== phip-1 Protein HIstidine Phosphatase in Caenorhabditis elegans [P90861] ==

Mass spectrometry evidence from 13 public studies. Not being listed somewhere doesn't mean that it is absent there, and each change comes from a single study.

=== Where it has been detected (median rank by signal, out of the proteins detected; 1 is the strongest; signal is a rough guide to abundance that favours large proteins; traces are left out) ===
* dauer larva; no. 1400 of 3100 (1 study)
* whole organism; no. 2400 of 5100 (3 studies, 1400 to 2600)
* young adult; no. 2400 of 5200 (2 studies, 2000 to 2800)
* larva; no. 2000 of 3300 (1 study)
* whole animal; no. 2800 of 5000 (3 studies, 2600 to 3100)
* whole body; no. 3200 of 5100 (3 studies, 2900 to 3300)

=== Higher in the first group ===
* day 5 vs day 1 of adulthood, wild type, in whole adult C. elegans worms: 1.8x (n=4)
* tif-1A RNAi vs control RNAi at adult day 12, in whole adult Caenorhabditis elegans worms fed E. coli HT115: 1.5x (n=5)
* cisplatin (300 ug/ml, 6 h) vs untreated, in sek-1 mutants, in 1-day-old adult Caenorhabditis elegans sek-1 mutant worms: 1.4x (n=4)

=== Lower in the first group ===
* L3 larvae (exiting dauer) vs dauer larvae, in whole daf-2(e1370) mutant Caenorhabditis elegans larvae: 2.7x (n=3)